**PS 39:3**

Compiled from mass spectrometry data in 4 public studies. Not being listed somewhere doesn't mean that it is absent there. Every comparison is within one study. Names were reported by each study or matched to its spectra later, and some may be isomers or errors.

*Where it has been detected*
- MDA-MB-468 cells (Homo sapiens) — 1 study
- Huh7 cells (Homo sapiens) — 1 study
- frontal cortex (Homo sapiens) — 1 study
- adrenal gland (Mus musculus) — 1 study
- liver (Mus musculus) — 1 study

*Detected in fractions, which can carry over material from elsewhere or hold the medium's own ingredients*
- frontal cortex, extracellular vesicles (Homo sapiens) — 1 study

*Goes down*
- Fads2 knockout vs wild type — liver of 8-10 week old male C57BL/6J mice — 2.3x (n=3)